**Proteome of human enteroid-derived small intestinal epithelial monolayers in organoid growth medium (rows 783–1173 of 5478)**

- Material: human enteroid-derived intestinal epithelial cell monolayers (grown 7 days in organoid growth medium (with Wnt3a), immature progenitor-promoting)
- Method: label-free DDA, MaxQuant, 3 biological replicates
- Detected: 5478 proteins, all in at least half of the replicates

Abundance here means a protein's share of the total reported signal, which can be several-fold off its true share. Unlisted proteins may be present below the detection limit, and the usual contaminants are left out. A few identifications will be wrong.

783. SSR1 – Translocon-associated protein subunit alpha	0.019%
784. NDUFV1 – NADH dehydrogenase [ubiquinone] flavoprotein 1, mitochondrial	0.019%
785. MCU – Calcium uniporter protein, mitochondrial	0.019%
786. GDA – Guanine deaminase	0.019%
787. HSD17B11 – Estradiol 17-beta-dehydrogenase 11	0.019%
788. MYO18A – Unconventional myosin-XVIIIa	0.019%
789. MAP1S – Microtubule-associated protein 1S	0.019%
790. ALDH9A1 – 4-trimethylaminobutyraldehyde dehydrogenase	0.019%
791. CORO1B – Coronin-1B	0.019%
792. SCRIB – Protein scribble homolog	0.019%
793. ALYREF – THO complex subunit 4	0.019%
794. ACSL3 – Fatty acid CoA ligase Acsl3	0.019%
795. CAPZA1 – F-actin-capping protein subunit alpha-1	0.019%
796. ECPAS – Proteasome adapter and scaffold protein ECM29	0.018%
797. ECI2 – Enoyl-CoA delta isomerase 2	0.018%
798. DDX5 – Probable ATP-dependent RNA helicase DDX5	0.018%
799. TWF1 – Twinfilin-1	0.018%
800. HNRNPA0 – Heterogeneous nuclear ribonucleoprotein A0	0.018%
801. SIAE – Sialate O-acetylesterase	0.018%
802. HLA-A – HLA class I histocompatibility antigen, A alpha chain	0.018%
803. A0A1W2PNV4 – Actin-related protein 2/3 complex subunit 1A	0.018%
804. GPX1 – Glutathione peroxidase 1	0.018%
805. STK24 – Serine/threonine-protein kinase 24	0.018%
806. CTSH – Pro-cathepsin H	0.018%
807. SRP72 – Signal recognition particle subunit SRP72	0.018%
808. SERPINH1 – Serpin H1	0.018%
809. DARS1 – Aspartate--tRNA ligase, cytoplasmic	0.018%
810. SF3A3 – Splicing factor 3A subunit 3	0.018%
811. MAPK3 – Mitogen-activated protein kinase 3	0.018%
812. TUBA1C – Tubulin alpha-1C chain	0.018%
813. PRDX4 – Peroxiredoxin-4	0.018%
814. ATP5MF – ATP synthase F(0) complex subunit f, mitochondrial	0.018%
815. CTTN – Src substrate cortactin	0.018%
816. HIBCH – 3-hydroxyisobutyryl-CoA hydrolase, mitochondrial	0.018%
817. RPL27 – Large ribosomal subunit protein eL27	0.018%
818. FBXO2 – F-box only protein 2	0.018%
819. VAT1 – Synaptic vesicle membrane protein VAT-1 homolog	0.018%
820. ANP32E – Acidic leucine-rich nuclear phosphoprotein 32 family member E	0.018%
821. SCCPDH – Saccharopine dehydrogenase-like oxidoreductase	0.018%
822. NASP – Nuclear autoantigenic sperm protein	0.018%
823. CTSB – Cathepsin B	0.018%
824. RPL18 – Large ribosomal subunit protein eL18	0.018%
825. ABHD11 – sn-1-specific diacylglycerol lipase ABHD11	0.018%
826. NT5C – 5'(3')-deoxyribonucleotidase, cytosolic type	0.018%
827. GLB1 – Beta-galactosidase	0.018%
828. APMAP – Adipocyte plasma membrane-associated protein	0.018%
829. AIFM1 – Apoptosis-inducing factor 1, mitochondrial	0.017%
830. QSOX1 – Sulfhydryl oxidase 1	0.017%
831. COPZ1 – Coatomer subunit zeta-1	0.017%
832. TMED2 – Transmembrane emp24 domain-containing protein 2	0.017%
833. LPP – Lipoma-preferred partner	0.017%
834. CYB5B – Cytochrome b5 type B	0.017%
835. RPL21 – Large ribosomal subunit protein eL21	0.017%
836. ZYX – Zyxin	0.017%
837. SNX9 – Sorting nexin-9	0.017%
838. SPR – Sepiapterin reductase	0.017%
839. PFKM – ATP-dependent 6-phosphofructokinase, muscle type	0.017%
840. TMPO – Lamina-associated polypeptide 2, isoform alpha	0.017%
841. PDXDC1 – Pyridoxal-dependent decarboxylase domain-containing protein 1	0.017%
842. CRYL1 – Lambda-crystallin homolog	0.017%
843. PKP2 – Plakophilin-2	0.017%
844. LPCAT1 – Lysophosphatidylcholine acyltransferase 1	0.017%
845. NDUFA10 – NADH dehydrogenase [ubiquinone] 1 alpha subcomplex subunit 10, mitochondrial	0.017%
846. GNAI3 – Guanine nucleotide-binding protein G(i) subunit alpha-3	0.017%
847. SAR1B – Small COPII coat GTPase SAR1B	0.017%
848. ITGA2 – Integrin alpha-2	0.017%
849. USP14 – Ubiquitin carboxyl-terminal hydrolase 14	0.017%
850. SUCLG2 – Succinate--CoA ligase [GDP-forming] subunit beta, mitochondrial	0.017%
851. FKBP9 – Peptidyl-prolyl cis-trans isomerase FKBP9	0.017%
852. NUDC – Nuclear migration protein nudC	0.017%
853. ARL8B – ADP-ribosylation factor-like protein 8B	0.017%
854. NPC2 – NPC intracellular cholesterol transporter 2	0.017%
855. CCAR2 – Cell cycle and apoptosis regulator protein 2	0.017%
856. COTL1 – Coactosin-like protein	0.017%
857. IST1 – IST1 homolog	0.016%
858. NIPSNAP1 – Protein NipSnap homolog 1	0.016%
859. RPS10 – Small ribosomal subunit protein eS10	0.016%
860. NUCB1 – Nucleobindin-1	0.016%
861. ACOT9 – Acyl-coenzyme A thioesterase 9, mitochondrial	0.016%
862. ETFB – Electron transfer flavoprotein subunit beta	0.016%
863. GMPS – GMP synthase [glutamine-hydrolyzing]	0.016%
864. HNRNPH2 – Heterogeneous nuclear ribonucleoprotein H2	0.016%
865. EFHD2 – EF-hand domain-containing protein D2	0.016%
866. AFDN – Afadin	0.016%
867. NACA – Nascent polypeptide-associated complex subunit alpha	0.016%
868. PGM2 – Phosphopentomutase	0.016%
869. CAB39 – Calcium-binding protein 39	0.016%
870. PYGL – Glycogen phosphorylase, liver form	0.016%
871. AKR7A3 – Aldo-keto reductase family 7 member A3	0.016%
872. NDUFA5 – NADH dehydrogenase [ubiquinone] 1 alpha subcomplex subunit 5	0.016%
873. HNRNPH3 – Heterogeneous nuclear ribonucleoprotein H3	0.016%
874. ETF1 – Eukaryotic peptide chain release factor subunit 1	0.016%
875. PC – Pyruvate carboxylase, mitochondrial	0.016%
876. EIF5 – Eukaryotic translation initiation factor 5	0.016%
877. PRRC1 – Protein PRRC1	0.016%
878. NMT1 – Glycylpeptide N-tetradecanoyltransferase 1	0.016%
879. LRRFIP1 – Leucine-rich repeat flightless-interacting protein 1	0.016%
880. RPS6KA1 – Ribosomal protein S6 kinase alpha-1	0.016%
881. GSTO1 – Glutathione S-transferase omega-1	0.016%
882. COPG2 – Coatomer subunit gamma-2	0.016%
883. BSG – Basigin	0.016%
884. ANXA7 – Annexin A7	0.016%
885. MYO1E – Unconventional myosin-Ie	0.016%
886. INTS1 – Integrator complex subunit 1	0.016%
887. RETSAT – All-trans-retinol 13,14-reductase	0.016%
888. RALY – RNA-binding protein Raly	0.016%
889. GLG1 – Golgi apparatus protein 1	0.016%
890. GSPT1 – Eukaryotic peptide chain release factor GTP-binding subunit ERF3A	0.016%
891. RPL23 – Large ribosomal subunit protein uL14	0.016%
892. LRP1 – Prolow-density lipoprotein receptor-related protein 1	0.016%
893. EMC1 – ER membrane protein complex subunit 1	0.016%
894. DHCR24 – Delta(24)-sterol reductase	0.016%
895. MTX2 – Metaxin-2	0.016%
896. MAP2K2 – Dual specificity mitogen-activated protein kinase kinase 2	0.016%
897. AHCYL1 – S-adenosylhomocysteine hydrolase-like protein 1	0.016%
898. ADIRF – Adipogenesis regulatory factor	0.016%
899. MCTS1/MCTS2 – Malignant T-cell-amplified sequence 1	0.016%
900. CMBL – Carboxymethylenebutenolidase homolog	0.016%
901. HACD3 – Very-long-chain (3R)-3-hydroxyacyl-CoA dehydratase 3	0.016%
902. NT5DC1 – 5'-nucleotidase domain-containing protein 1	0.015%
903. ADD3 – Gamma-adducin	0.015%
904. EIF4G2 – Eukaryotic translation initiation factor 4 gamma 2	0.015%
905. SPTLC1 – Serine palmitoyltransferase 1	0.015%
906. BTF3 – Transcription factor BTF3	0.015%
907. MTAP – S-methyl-5'-thioadenosine phosphorylase	0.015%
908. CAPRIN1 – Caprin-1	0.015%
909. SRSF1 – Serine/arginine-rich splicing factor 1	0.015%
910. SEPTIN11 – Septin-11	0.015%
911. MARCKS – Myristoylated alanine-rich C-kinase substrate	0.015%
912. RUVBL2 – RuvB-like 2	0.015%
913. HIBADH – 3-hydroxyisobutyrate dehydrogenase, mitochondrial	0.015%
914. BANF1 – Barrier-to-autointegration factor	0.015%
915. DHCR7 – 7-dehydrocholesterol reductase	0.015%
916. GOLGB1 – Golgin subfamily B member 1	0.015%
917. LBR – Delta(14)-sterol reductase LBR	0.015%
918. CTSE – Cathepsin E	0.015%
919. SAE1 – SUMO-activating enzyme subunit 1	0.015%
920. SCFD1 – Sec1 family domain-containing protein 1	0.015%
921. STX7 – Syntaxin-7	0.015%
922. PSMD5 – 26S proteasome non-ATPase regulatory subunit 5	0.015%
923. ADK – Adenosine kinase	0.015%
924. FKBP3 – Peptidyl-prolyl cis-trans isomerase FKBP3	0.015%
925. MCFD2 – Multiple coagulation factor deficiency protein 2	0.015%
926. SLC16A1 – Monocarboxylate transporter 1	0.015%
927. RPL15 – Large ribosomal subunit protein eL15	0.015%
928. BAIAP2L1 – BAR/IMD domain-containing adapter protein 2-like 1	0.015%
929. GET3 – ATPase GET3	0.015%
930. PGPEP1 – Pyroglutamyl-peptidase 1	0.015%
931. GGH – Gamma-glutamyl hydrolase	0.015%
932. TICAM2/TMED7 – TIR domain-containing adapter molecule 2	0.015%
933. CGN – Cingulin	0.015%
934. NSF – Vesicle-fusing ATPase	0.015%
935. NUP205 – Nuclear pore complex protein Nup205	0.015%
936. CDC42BPB – Serine/threonine-protein kinase MRCK beta	0.015%
937. IGF2BP2 – Insulin-like growth factor 2 mRNA-binding protein 2	0.015%
938. VAPA – Vesicle-associated membrane protein-associated protein A	0.015%, seen in 2 of 3
939. LETM1 – Mitochondrial proton/calcium exchanger protein	0.015%
940. AACS – Acetoacetyl-CoA synthetase	0.015%
941. TXNDC17 – Thioredoxin domain-containing protein 17	0.015%
942. PSMD8 – 26S proteasome non-ATPase regulatory subunit 8	0.015%
943. ST13/ST13P5/ST13P4 – Hsc70-interacting protein	0.015%
944. RPS15A – Small ribosomal subunit protein uS8	0.015%
945. PPP1CA – Serine/threonine-protein phosphatase PP1-alpha catalytic subunit	0.015%
946. SEC23B – Protein transport protein Sec23B	0.015%
947. TPR – Nucleoprotein TPR	0.015%
948. OSTC – Oligosaccharyltransferase complex subunit OSTC	0.015%
949. ACTR1A – Alpha-centractin	0.014%
950. CARS1 – Cysteine--tRNA ligase, cytoplasmic	0.014%
951. GRHPR – Glyoxylate reductase/hydroxypyruvate reductase	0.014%
952. TPT1 – Translationally-controlled tumor protein	0.014%
953. EIF6 – Eukaryotic translation initiation factor 6	0.014%
954. CNN2 – Calponin-2	0.014%
955. TBRG4 – FAST kinase domain-containing protein 4	0.014%
956. GCLC – Glutamate--cysteine ligase catalytic subunit	0.014%
957. SNRPA1 – U2 small nuclear ribonucleoprotein A'	0.014%
958. LYPLA2 – Acyl-protein thioesterase 2	0.014%
959. MGST3 – Glutathione S-transferase 3, mitochondrial	0.014%
960. SUN2 – SUN domain-containing protein 2	0.014%
961. PDCD6 – Programmed cell death protein 6	0.014%
962. MMS19 – MMS19 nucleotide excision repair protein homolog	0.014%
963. PON2 – Serum paraoxonase/arylesterase 2	0.014%
964. SHMT1 – Serine hydroxymethyltransferase, cytosolic	0.014%
965. BCAP31 – B-cell receptor-associated protein 31	0.014%, seen in 2 of 3
966. SRI – Sorcin	0.014%
967. PSMA3 – Proteasome subunit alpha type-3	0.014%
968. RPL14 – Large ribosomal subunit protein eL14	0.014%
969. KIF13B – Kinesin-like protein KIF13B	0.014%
970. SUGT1 – Protein SGT1 homolog	0.014%
971. PLCH1 – 1-phosphatidylinositol 4,5-bisphosphate phosphodiesterase eta-1	0.014%, seen in 2 of 3
972. GIPC1 – PDZ domain-containing protein GIPC1	0.014%
973. LAMP1 – Lysosome-associated membrane glycoprotein 1	0.014%
974. SPTLC2 – Serine palmitoyltransferase 2	0.014%
975. ALDH4A1 – Delta-1-pyrroline-5-carboxylate dehydrogenase, mitochondrial	0.014%
976. RNF213 – E3 ubiquitin-protein ligase RNF213	0.014%
977. ARF6 – ADP-ribosylation factor 6	0.014%
978. RPL26L1/RPL26 – Ribosomal protein uL24-like	0.014%
979. PSMB2 – Proteasome subunit beta type-2	0.014%
980. GTF2I – General transcription factor II-I	0.014%
981. ACADS – Short-chain specific acyl-CoA dehydrogenase, mitochondrial	0.014%
982. GDI1 – Rab GDP dissociation inhibitor alpha	0.014%
983. TBCA – Tubulin-specific chaperone A	0.014%
984. HP1BP3 – Heterochromatin protein 1-binding protein 3	0.014%
985. ABHD14B – Putative protein-lysine deacylase ABHD14B	0.014%
986. UBA2 – SUMO-activating enzyme subunit 2	0.014%
987. PTPA – Serine/threonine-protein phosphatase 2A activator	0.014%
988. RAB2A – Ras-related protein Rab-2A	0.014%
989. MAOB – Amine oxidase [flavin-containing] B	0.014%
990. RPL27A – Large ribosomal subunit protein uL15	0.014%
991. AP3D1 – AP-3 complex subunit delta-1	0.013%
992. STRAP – Serine-threonine kinase receptor-associated protein	0.013%
993. USP7 – Ubiquitin carboxyl-terminal hydrolase 7	0.013%
994. OPA1 – Dynamin-like GTPase OPA1, mitochondrial	0.013%
995. RRM2B – Ribonucleoside-diphosphate reductase subunit M2 B	0.013%
996. TUBB3 – Tubulin beta-3 chain	0.013%
997. CRK – Adapter molecule crk	0.013%
998. TSNAX – Translin-associated protein X	0.013%
999. NBEAL2 – Neurobeachin-like protein 2	0.013%
1000. PRPF19 – Pre-mRNA-processing factor 19	0.013%
1001. MAPK1 – Mitogen-activated protein kinase 1	0.013%
1002. CARHSP1 – Calcium-regulated heat-stable protein 1	0.013%
1003. WASF2 – Actin-binding protein WASF2	0.013%
1004. CPT1A – Carnitine O-palmitoyltransferase 1, liver isoform	0.013%
1005. RPL13 – Large ribosomal subunit protein eL13	0.013%
1006. PITRM1 – Presequence protease, mitochondrial	0.013%
1007. LMAN2 – Vesicular integral-membrane protein VIP36	0.013%
1008. SF3A1 – Splicing factor 3A subunit 1	0.013%
1009. CHD4 – Chromodomain-helicase-DNA-binding protein 4	0.013%
1010. MT-CO1 – Cytochrome c oxidase subunit 1	0.013%
1011. PFN2 – Profilin-2	0.013%
1012. HDHD3 – Haloacid dehalogenase-like hydrolase domain-containing protein 3	0.013%
1013. FKBP2 – Peptidyl-prolyl cis-trans isomerase FKBP2	0.013%
1014. HMGCS1 – Hydroxymethylglutaryl-CoA synthase, cytoplasmic	0.013%
1015. PEA15 – Astrocytic phosphoprotein PEA-15	0.013%
1016. SRP68 – Signal recognition particle subunit SRP68	0.013%
1017. TGM2 – Protein-glutamine gamma-glutamyltransferase 2	0.013%
1018. ISOC2 – Isochorismatase domain-containing protein 2	0.013%
1019. RPS24 – Small ribosomal subunit protein eS24	0.013%
1020. TJP1 – Tight junction protein 1	0.013%
1021. FBL – rRNA 2'-O-methyltransferase fibrillarin	0.013%
1022. CLIC4 – Chloride intracellular channel protein 4	0.013%
1023. OTUB1 – Ubiquitin thioesterase OTUB1	0.013%
1024. NHLRC2 – NHL repeat-containing protein 2	0.013%
1025. HEBP1 – Heme-binding protein 1	0.013%
1026. NAT10 – RNA cytidine acetyltransferase	0.013%
1027. GSKIP – GSK3B-interacting protein	0.013%
1028. LYPLA1 – Acyl-protein thioesterase 1	0.013%
1029. CAPN5 – Calpain-5	0.013%
1030. OSBP – Oxysterol-binding protein 1	0.013%
1031. RPS21 – Small ribosomal subunit protein eS21	0.013%
1032. PSMD6 – 26S proteasome non-ATPase regulatory subunit 6	0.013%
1033. RAB14 – Ras-related protein Rab-14	0.013%
1034. NPLOC4 – Nuclear protein localization protein 4 homolog	0.013%
1035. TPD52L2 – Tumor protein D54	0.013%
1036. PLEK2 – Pleckstrin-2	0.013%
1037. PSMD14 – 26S proteasome non-ATPase regulatory subunit 14	0.012%
1038. IDE – Insulin-degrading enzyme	0.012%
1039. FAM114A1 – Protein NOXP20	0.012%
1040. TM9SF2 – Transmembrane 9 superfamily member 2	0.012%
1041. CDK5RAP3 – CDK5 regulatory subunit-associated protein 3	0.012%
1042. ATL3 – Atlastin-3	0.012%
1043. ARMT1 – Damage-control phosphatase ARMT1	0.012%
1044. RPL24 – Large ribosomal subunit protein eL24	0.012%
1045. GNAS – Guanine nucleotide-binding protein G(s) subunit alpha isoforms short	0.012%
1046. NDUFS2 – NADH dehydrogenase [ubiquinone] iron-sulfur protein 2, mitochondrial	0.012%
1047. CTPS1 – CTP synthase 1	0.012%
1048. CHMP5 – Charged multivesicular body protein 5	0.012%
1049. TMED9 – Transmembrane emp24 domain-containing protein 9	0.012%
1050. AGRN – Agrin	0.012%
1051. NUDT5 – ADP-sugar pyrophosphatase	0.012%
1052. ETHE1 – Persulfide dioxygenase ETHE1, mitochondrial	0.012%
1053. PFDN5 – Prefoldin subunit 5	0.012%
1054. GIPC2 – PDZ domain-containing protein GIPC2	0.012%
1055. FABP5 – Fatty acid-binding protein 5	0.012%
1056. HDHD5 – Haloacid dehalogenase-like hydrolase domain-containing 5	0.012%
1057. LYN – Tyrosine-protein kinase Lyn	0.012%
1058. MBOAT7 – Membrane-bound acylglycerophosphatidylinositol O-acyltransferase MBOAT7	0.012%
1059. RBBP7 – Histone-binding protein RBBP7	0.012%
1060. GPX2 – Glutathione peroxidase 2	0.012%
1061. MYO7B – Unconventional myosin-VIIb	0.012%
1062. SLC3A2 – Amino acid transporter heavy chain SLC3A2	0.012%
1063. EIF3B – Eukaryotic translation initiation factor 3 subunit B	0.012%
1064. DGKA – Diacylglycerol kinase alpha	0.012%
1065. PALD1 – Paladin	0.012%
1066. ARFIP1 – Arfaptin-1	0.012%
1067. TBCD – Tubulin-specific chaperone D	0.012%
1068. EIF3D – Eukaryotic translation initiation factor 3 subunit D	0.012%
1069. RANBP1 – Ran-specific GTPase-activating protein	0.012%
1070. PRMT1 – Protein arginine N-methyltransferase 1	0.012%
1071. CYP4F11 – Cytochrome P450 4F11	0.012%
1072. COX4I1 – Cytochrome c oxidase subunit 4 isoform 1, mitochondrial	0.012%
1073. CKAP4 – Cytoskeleton-associated protein 4	0.012%
1074. STXBP2 – Syntaxin-binding protein 2	0.012%
1075. BPNT1 – 3'(2'),5'-bisphosphate nucleotidase 1	0.012%
1076. ARHGAP18 – Rho GTPase-activating protein 18	0.012%
1077. RAB3B – Ras-related protein Rab-3B	0.012%
1078. EIF1AX/EIF1AY – Eukaryotic translation initiation factor 1A, X-chromosomal	0.012%
1079. MUC1 – Mucin-1	0.012%
1080. DDX6 – Probable ATP-dependent RNA helicase DDX6	0.012%
1081. GSTK1 – Glutathione S-transferase kappa 1	0.012%
1082. CORO7 – Coronin-7	0.012%
1083. ISOC1 – Isochorismatase domain-containing protein 1	0.012%
1084. SEC24A – Protein transport protein Sec24A	0.012%
1085. GLRX – Glutaredoxin-1	0.012%
1086. CTSC – Dipeptidyl peptidase 1	0.012%
1087. CORO1A – Coronin-1A	0.012%
1088. APPL2 – DCC-interacting protein 13-beta	0.012%
1089. SDCBP – Syntenin-1	0.012%
1090. HTT – Huntingtin	0.012%
1091. PNPO – Pyridoxine-5'-phosphate oxidase	0.012%
1092. DNAJC3 – DnaJ homolog subfamily C member 3	0.012%
1093. PEPD – Xaa-Pro dipeptidase	0.012%
1094. UGT8 – 2-hydroxyacylsphingosine 1-beta-galactosyltransferase	0.012%
1095. LAMA3 – Laminin subunit alpha-3	0.012%
1096. APBB2 – Amyloid beta precursor protein binding family B member 2	0.012%
1097. MCCC2 – Methylcrotonoyl-CoA carboxylase beta chain, mitochondrial	0.011%
1098. CMAS – N-acylneuraminate cytidylyltransferase	0.011%
1099. CBX3 – Chromobox protein homolog 3	0.011%
1100. TFG – Protein TFG	0.011%
1101. G3BP1 – Ras GTPase-activating protein-binding protein 1	0.011%
1102. RPL19 – Large ribosomal subunit protein eL19	0.011%
1103. DNPH1 – 5-hydroxymethyl-dUMP N-hydrolase	0.011%
1104. DIABLO – Diablo IAP-binding mitochondrial protein	0.011%
1105. ELOVL1 – Very long chain fatty acid elongase 1	0.011%
1106. MRPL1 – Large ribosomal subunit protein uL1m	0.011%
1107. DPY30 – Protein dpy-30 homolog	0.011%
1108. CCDC47 – PAT complex subunit CCDC47	0.011%
1109. RAD23A – UV excision repair protein RAD23 homolog A	0.011%
1110. TUBA1A/TUBA3D/TUBA3C – Tubulin alpha-1A chain	0.011%
1111. CNP – 2',3'-cyclic-nucleotide 3'-phosphodiesterase	0.011%
1112. SSBP1 – Single-stranded DNA-binding protein, mitochondrial	0.011%
1113. RANGAP1 – Ran GTPase-activating protein 1	0.011%
1114. DNAJB1 – DnaJ homolog subfamily B member 1	0.011%
1115. PSMB6 – Proteasome subunit beta type-6	0.011%
1116. UNC45A – Protein unc-45 homolog A	0.011%
1117. TRIP10 – Cdc42-interacting protein 4	0.011%
1118. CCDC6 – Coiled-coil domain-containing protein 6	0.011%
1119. EIF4B – Eukaryotic translation initiation factor 4B	0.011%
1120. SUPT16H – FACT complex subunit SPT16	0.011%
1121. PAK2 – Serine/threonine-protein kinase PAK 2	0.011%
1122. COPS4 – COP9 signalosome complex subunit 4	0.011%
1123. AIMP2 – Aminoacyl tRNA synthase complex-interacting multifunctional protein 2	0.011%
1124. VPS4B – Vacuolar protein sorting-associated protein 4B	0.011%
1125. TMEM43 – Transmembrane protein 43	0.011%
1126. PCBD1 – Pterin-4-alpha-carbinolamine dehydratase	0.011%
1127. GATD3 – Glutamine amidotransferase class 1 domain containing 3	0.011%
1128. NNT – NAD(P) transhydrogenase, mitochondrial	0.011%
1129. RCN2 – Reticulocalbin-2	0.011%
1130. GNPDA1 – Glucosamine-6-phosphate deaminase 1	0.011%
1131. HNRNPAB – Heterogeneous nuclear ribonucleoprotein A/B	0.011%
1132. FUCA1 – Tissue alpha-L-fucosidase	0.011%
1133. ANP32B – Acidic leucine-rich nuclear phosphoprotein 32 family member B	0.011%
1134. BIN1 – Myc box-dependent-interacting protein 1	0.011%
1135. HDGF – Hepatoma-derived growth factor	0.011%
1136. LGMN – Legumain	0.011%
1137. RPS25 – Small ribosomal subunit protein eS25	0.011%
1138. PSMB10 – Proteasome subunit beta type-10	0.011%
1139. NDUFS3 – NADH dehydrogenase [ubiquinone] iron-sulfur protein 3, mitochondrial	0.011%
1140. SUCLA2 – Succinate--CoA ligase [ADP-forming] subunit beta, mitochondrial	0.011%
1141. PDHB – Pyruvate dehydrogenase E1 component subunit beta, mitochondrial	0.011%
1142. AFG3L2 – Mitochondrial inner membrane m-AAA protease component AFG3L2	0.011%
1143. NAA15 – N-alpha-acetyltransferase 15, NatA auxiliary subunit	0.011%
1144. STT3A – Dolichyl-diphosphooligosaccharide--protein glycosyltransferase subunit STT3A	0.011%
1145. GYS1 – Glycogen [starch] synthase, muscle	0.011%
1146. SBDS – Ribosome maturation protein SBDS	0.011%
1147. OSTF1 – Osteoclast-stimulating factor 1	0.011%
1148. STK26 – Serine/threonine-protein kinase 26	0.011%
1149. EIF2S2 – Eukaryotic translation initiation factor 2 subunit 2	0.011%
1150. NIT2 – Omega-amidase NIT2	0.011%
1151. ADSS2 – Adenylosuccinate synthetase isozyme 2	0.011%
1152. GALK1 – Galactokinase	0.01%
1153. MGLL – Monoglyceride lipase	0.01%
1154. ATP5MG – ATP synthase F(0) complex subunit g, mitochondrial	0.01%
1155. AP3B1 – AP-3 complex subunit beta-1	0.01%
1156. ABCF1 – ATP-binding cassette sub-family F member 1	0.01%
1157. SSRP1 – FACT complex subunit SSRP1	0.01%
1158. RPL29 – Large ribosomal subunit protein eL29	0.01%
1159. CYB5R2 – NADH-cytochrome b5 reductase 2	0.01%
1160. SSR4 – Translocon-associated protein subunit delta	0.01%
1161. SH3GL1 – Endophilin-A2	0.01%
1162. AGR3 – Anterior gradient protein 3	0.01%
1163. PDHA1 – Pyruvate dehydrogenase E1 component subunit alpha, somatic form, mitochondrial	0.01%
1164. ATP6V0D1 – V-type proton ATPase subunit d 1	0.01%
1165. AK4 – Adenylate kinase 4, mitochondrial	0.01%
1166. CTBP1 – C-terminal-binding protein 1	0.01%
1167. RBBP4 – Histone-binding protein RBBP4	0.01%
1168. MPI – Mannose-6-phosphate isomerase	0.01%
1169. FNTA – Protein farnesyltransferase/geranylgeranyltransferase type-1 subunit alpha	0.01%
1170. SNRPD3 – Small nuclear ribonucleoprotein Sm D3	0.01%
1171. PDCD10 – Programmed cell death protein 10	0.01%
1172. COMMD9 – COMM domain-containing protein 9	0.01%
1173. H1-0 – Histone H1.0	0.01%